**Gpd1l (Glycerol-3-phosphate dehydrogenase 1-like protein) in Mus musculus [Q3ULJ0] (entries 1 to 223 of 446)**

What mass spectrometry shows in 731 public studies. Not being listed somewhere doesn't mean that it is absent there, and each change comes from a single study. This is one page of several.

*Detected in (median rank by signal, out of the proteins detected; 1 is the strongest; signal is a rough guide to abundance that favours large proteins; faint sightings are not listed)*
- bone marrow pro/pre-B cells: #140 of 4200 (1 study)
- lens fiber cells: #120 of 2300 (1 study)
- blastocyst: #170 of 4200 (5 studies, 86 to 1200)
- morula: #140 of 2400 (4 studies, 110 to 190)
- B cells: #270 of 6000 (3 studies, 200 to 2200)
- midbrain: #250 of 5100 (1 study)
- spleen B cells: #300 of 5900 (2 studies, 270 to 320)
- corpus callosum: #280 of 5100 (2 studies, 62 to 500)
- kidney tubules: #320 of 6100 (2 studies, 260 to 390)
- primary neurons: #500 of 9200 (1 study)
- gastric epithelial cells: #380 of 4400 (1 study)
- olfactory bulb: #480 of 4800 (2 studies, 280 to 680)
- cortex: #410 of 3400 (4 studies, 300 to 600)
- peritoneal exudate cells: #500 of 4700 (1 study)
- cardiomyocytes: #460 of 3900 (2 studies, 410 to 520)
- intestine: #690 of 7600 (3 studies, 350 to 1300)
- activated B cells: #700 of 7800 (2 studies, 410 to 990)
- Hoxb8-derived neutrophils: #510 of 3900 (1 study)
- stomach: #720 of 7700 (3 studies, 470 to 1400)
- frontal cortex: #540 of 4200 (3 studies, 240 to 690)
- calvaria: #570 of 4600 (1 study)
- thalamus: #610 of 5200 (2 studies, 560 to 650)
- striatum: #580 of 4700 (11 studies, middle half 460 to 850)
- peripheral nerve: #460 of 2900 (1 study)
- prefrontal cortex: #640 of 5600 (4 studies, 420 to 780)
- right ventricle: #600 of 4800 (4 studies, 520 to 680)
- hippocampus: #560 of 4100 (45 studies, middle half 490 to 690)
- left ventricle: #610 of 4700 (6 studies, 430 to 670)
- intestinal epithelial cells: #770 of 7300 (1 study)
- submandibular gland: #560 of 3900 (1 study)
- 8-cell embryo: #390 of 1900 (4 studies, 160 to 460)
- lung neutrophils: #580 of 4000 (2 studies, 410 to 740)
- extensor digitorum longus muscle: #530 of 3400 (2 studies, 460 to 610)
- forearm bone: #730 of 6400 (1 study)
- subcutaneous adipose tissue: #730 of 6200 (2 studies, 170 to 1300)
- cerebral cortex: #620 of 4400 (16 studies, middle half 460 to 740)
- microglia: #730 of 6000 (9 studies, middle half 670 to 800)
- proximal colon: #740 of 5900 (1 study)
- cornea: #280 of 880 (1 study)
- forebrain excitatory neurons: #650 of 4700 (1 study)
- distal colon: #740 of 6000 (1 study)
- brain: #680 of 4700 (44 studies, middle half 540 to 880)
- peritoneal mast cells: #680 of 4700 (1 study)
- pancreas: #830 of 7000 (3 studies, 770 to 1100)
- small intestine: #720 of 5200 (3 studies, 340 to 1500)
- pre-B cells: #550 of 3000 (2 studies, 320 to 790)
- muscle: #600 of 3500 (3 studies, 580 to 1000)
- pelvis: #800 of 6100 (1 study)
- heart infarct border zone: #550 of 2900 (1 study)
- femur: #810 of 6200 (1 study)
- visceral adipose tissue: #820 of 6300 (2 studies, 210 to 1400)
- diaphragm: #810 of 6100 (1 study)
- hypothalamus: #650 of 3900 (9 studies, middle half 350 to 760)
- cortico-hippocampal neurons: #640 of 3800 (1 study)
- nucleus pulposus: #690 of 4300 (1 study)
- colon (Mus musculus with Citrobacter rodentium): #730 of 4700 (1 study)
- glomeruli: #1000 of 9700 (1 study)
- cornea (Mus musculus with Homo sapiens): #300 of 830 (1 study)
- liver sinusoidal endothelial cells: #850 of 6500 (1 study)
- dentate gyrus granule cell layer: #660 of 3700 (1 study)
- sublingual gland: #670 of 3900 (1 study)
- hippocampal neurons: #930 of 7300 (2 studies)
- thoracic aorta: #980 of 7900 (1 study)
- large intestine: #980 of 7300 (1 study)
- cecum: #760 of 4200 (1 study)
- left atrium: #850 of 5300 (2 studies, 660 to 1000)
- cortical neurons: #820 of 4900 (9 studies, middle half 620 to 1200)
- CT26 cells: #540 of 2100 (1 study)
- tear fluid: #430 of 1300 (2 studies, 350 to 510)
- ventral tegmental area: #680 of 3200 (1 study)
- N9 microglia: #960 of 6300 (1 study)
- right atrium: #900 of 5500 (2 studies, 630 to 1200)
- kidney glomerulus: #1100 of 8800 (1 study)
- AML12 cells: #780 of 4100 (3 studies, 600 to 980)
- dorsal root ganglion: #1100 of 7900 (3 studies, 870 to 1400)
- splenic red pulp macrophages: #980 of 6400 (1 study)
- hippocampal CA pyramidal cell layer: #750 of 3800 (1 study)
- spleen: #980 of 6300 (12 studies, middle half 860 to 1300)
- adipose tissue: #1000 of 6500 (1 study)
- alveolar type 2 cells: #760 of 3700 (1 study)
- cortical neurons (Mus musculus with West Nile virus): #860 of 4800 (1 study)
- bone marrow stromal cells: #350 of 800 (1 study)
- jejunum: #930 of 5400 (3 studies, 820 to 2800)
- ileum: #990 of 6100 (1 study)
- marginal zone B cells: #900 of 4900 (1 study)
- heart left ventricle: #650 of 2500 (8 studies, middle half 440 to 820)
- splenic marginal zone B cells: #900 of 4900 (1 study)
- flexor digitorum brevis muscle: #530 of 1700 (1 study)
- naive CD8+ T cells: #890 of 4700 (2 studies, 660 to 1100)
- type II pneumocytes: #520 of 1600 (1 study)
- Paneth cells: #890 of 4600 (1 study)
- cortical thymic epithelial cells: #720 of 2900 (1 study)
- gonadal adipose tissue: #1100 of 6400 (1 study)
- cortical projection neurons: #510 of 1400 (1 study)
- heart: #810 of 3500 (34 studies, middle half 620 to 930)
- cerebellum: #820 of 3600 (11 studies, middle half 710 to 1000)
- Paneth cells (Mus musculus with Salmonella enterica): #940 of 4600 (1 study)
- lens: #770 of 3100 (2 studies, 760 to 780)
- soleus muscle: #830 of 3500 (8 studies, middle half 680 to 1000)
- quadriceps muscle: #790 of 3100 (3 studies, 610 to 1200)
- rectus femoris muscle: #740 of 2700 (1 study)
- preosteoclasts: #1100 of 5600 (1 study)
- blood progenitor cells: #1300 of 8300 (1 study)
- brainstem: #1000 of 5000 (2 studies, 940 to 1100)
- T cells: #1000 of 5100 (4 studies, 810 to 1900)
- spinal cord stem cell cultures: #1000 of 4900 (1 study)
- cortical astrocytes: #1200 of 6500 (1 study)
- leukemia stem cells: #1100 of 6100 (2 studies, 680 to 1600)
- lacrimal gland: #560 of 1500 (1 study)
- brown adipose tissue: #970 of 4300 (11 studies, middle half 540 to 1200)
- spleen T cells: #860 of 3300 (1 study)
- kidney: #1100 of 5100 (27 studies, middle half 890 to 1200)
- subcutaneous white adipose tissue: #1200 of 6100 (3 studies, 1000 to 1200)
- hippocampal slice culture: #640 of 1800 (1 study)
- sciatic nerve: #1100 of 5500 (6 studies, 530 to 1500)
- Hoxb8 progenitor cells: #1100 of 4800 (1 study)
- activated splenocytes: #1100 of 5000 (1 study)
- nucleus accumbens: #630 of 1700 (4 studies, 280 to 730)
- small intestine epithelium: #1000 of 4200 (2 studies, 980 to 1000)
- hippocampal graft (Homo sapiens with Mus musculus): #1300 of 7600 (1 study)
- inhibitory forebrain neurons: #960 of 3800 (1 study)
- AML cells: #1200 of 5600 (1 study)
- forebrain: #1100 of 4700 (2 studies, 560 to 1600)
- lymph node T cells: #1300 of 7000 (1 study)
- circle of Willis: #1000 of 4000 (1 study)
- gastrocnemius muscle: #900 of 3100 (6 studies, 750 to 1100)
- embryonic cerebral cortex: #1300 of 6200 (2 studies, 960 to 1600)
- colon epithelial cells: #1300 of 5800 (4 studies, 870 to 1600)
- lung: #1300 of 5800 (17 studies, middle half 1200 to 1800)
- cultured microglia: #1400 of 7000 (1 study)
- Ba/F3 cells: #1200 of 4900 (3 studies, 1100 to 1400)
- motor cortex: #770 of 2100 (1 study)
- epididymal white adipose tissue: #1300 of 5500 (4 studies, 910 to 2200)
- colon: #980 of 3300 (12 studies, middle half 710 to 1200)
- B16 cells: #1300 of 5600 (1 study)
- mixed forebrain culture: #980 of 3300 (1 study)
- peritoneal macrophages: #1400 of 6800 (1 study)
- CD8+ T cells: #1400 of 6700 (11 studies, middle half 1300 to 2100)
- spinal cord macrophages: #1600 of 8400 (1 study)
- spinal cord: #1000 of 3300 (5 studies, 720 to 1400)
- 4-cell embryo: #720 of 1700 (4 studies, 520 to 1000)
- ML-1 cells: #1500 of 7000 (1 study)
- LM3 cells: #1300 of 5800 (1 study)
- CD4+ T cells: #1400 of 6100 (9 studies, middle half 990 to 1900)
- skeletal muscle: #1000 of 3300 (15 studies, middle half 740 to 1200)
- hepatoma cells: #1700 of 8600 (1 study)
- medial forebrain bundle: #700 of 1500 (1 study)
- cultured hippocampal neurons: #1200 of 4400 (1 study)
- brain endothelial cells: #1300 of 4900 (4 studies, 1100 to 2100)
- bone marrow neutrophils: #1200 of 4000 (3 studies, 560 to 2100)
- caudate putamen: #700 of 1500 (1 study)
- trachea: #660 of 1300 (1 study)
- liver: #1300 of 4800 (85 studies, middle half 1000 to 1500)
- bone marrow: #1200 of 4400 (4 studies, 520 to 1400)
- RAW264.7 cells: #1400 of 5300 (3 studies, 620 to 1500)
- granulosa cells: #1100 of 3200 (1 study)
- astrocytes: #1500 of 6800 (2 studies, 1500 to 1600)
- muscle-tendon junction: #1100 of 3400 (1 study)
- cardiac endothelial cells: #880 of 2100 (1 study)
- intestinal organoids: #1300 of 4600 (3 studies, 1000 to 1800)
- aorta: #1300 of 4400 (3 studies, 630 to 1400)
- cochlea: #700 of 1300 (1 study)
- hepatocytes: #1400 of 4900 (4 studies, 690 to 2400)
- cortical cultures: #1300 of 4200 (1 study)
- naive CD4+ T cells: #1200 of 3800 (3 studies, 1100 to 1300)
- glomerulus: #1300 of 4200 (5 studies, 780 to 2100)
- colonic mucus: #780 of 1500 (1 study)
- synovial fluid: #890 of 2000 (1 study)
- Y1 cells: #1200 of 3400 (1 study)
- tibialis anterior muscle: #900 of 2000 (3 studies, 570 to 1100)
- neural retina: #1600 of 6200 (2 studies, 1400 to 1800)
- cortical cultures (Mus musculus with Human alphaherpesvirus 1): #1300 of 4100 (1 study)
- mast cells: #1700 of 6600 (1 study)
- skin fibroblasts: #1500 of 5400 (1 study)
- spinal cord neural stem cells: #1500 of 5400 (1 study)
- Hoxb8-derived macrophages: #1500 of 5100 (2 studies, 1300 to 1700)
- retina: #1400 of 4500 (10 studies, middle half 1300 to 1600)
- C2C12 myotubes: #1300 of 3700 (4 studies, 500 to 2000)
- ventral mesencephalon: #830 of 1500 (1 study)
- thymus: #1900 of 7800 (3 studies, 1800 to 2000)
- tenocytes: #1700 of 6200 (1 study)
- preCFU-E bone marrow progenitors: #1500 of 4400 (1 study)
- colon epithelium (Mus musculus with Citrobacter rodentium): #1800 of 6300 (1 study)
- liver endothelial cells: #1400 of 4100 (1 study)
- B16-F10 cells: #1900 of 7400 (1 study)
- late 2-cell embryo: #1600 of 5200 (2 studies, 1400 to 1800)
- spermatogonia: #1700 of 5900 (2 studies, 1400 to 2100)
- hematopoietic progenitor cells: #1800 of 6600 (1 study)
- prostate: #1300 of 3100 (2 studies, 1200 to 1300)
- bone marrow-derived dendritic cells: #1300 of 3200 (1 study)
- preMegE bone marrow progenitors: #1500 of 4200 (1 study)
- EpH4 cells: #960 of 1800 (1 study)
- cortical GFP-negative cells: #1400 of 3900 (2 studies, 1200 to 1700)
- neural progenitor cells: #1600 of 4600 (2 studies, 1100 to 2000)
- bone marrow-derived macrophages: #1700 of 5600 (10 studies, middle half 1400 to 1800)
- NSC-34 cells: #1800 of 6300 (1 study)
- glomerular endothelial cells: #1500 of 4000 (1 study)
- cancer-associated fibroblasts: #1700 of 5500 (1 study)
- colon enterocytes: #900 of 1500 (1 study)
- cytotoxic T cells: #1900 of 6600 (5 studies, 1700 to 3000)
- ovary: #2000 of 6900 (2 studies, 1700 to 2200)
- testis: #1800 of 5900 (7 studies, 1200 to 3300)
- blood basophils: #1400 of 3700 (1 study)
- IMG microglial cells: #2100 of 7700 (2 studies, 1900 to 2200)
- paw skin: #2000 of 6900 (2 studies, 1800 to 2100)
- lung tumor: #1700 of 5000 (2 studies, 1500 to 2000)
- saliva: #1300 of 2700 (1 study)
- Th2 cells: #2100 of 7200 (2 studies, 1900 to 2200)
- immortalized bone marrow-derived macrophages: #1800 of 5100 (3 studies, 1300 to 2400)
- pancreatic islets: #1900 of 5900 (5 studies, 1600 to 2600)
- colon absorptive progenitor cells: #1000 of 1600 (1 study)
- aortic root: #1200 of 2400 (1 study)
- alveolar macrophages: #1600 of 4000 (1 study)
- blood myeloid cells: #2000 of 6000 (1 study)
- dentate gyrus: #1600 of 3800 (2 studies, 1500 to 1700)
- neuroblastoma tumor: #2300 of 8200 (2 studies, 2200 to 2500)
- macrophages: #1900 of 5500 (2 studies, 1700 to 2100)
- pancreatic cancer cells: #2200 of 7100 (1 study)
- C2C12 cells: #2000 of 6100 (2 studies, 1400 to 2600)
- reprogrammed hepatocytes: #1600 of 3800 (1 study)
- neural stem cells: #1600 of 3600 (4 studies, 910 to 5600)
- sperm: #1800 of 4600 (2 studies, 1400 to 2200)
- kidney (Mus musculus with Mouse kidney parvovirus): #1200 of 2100 (1 study)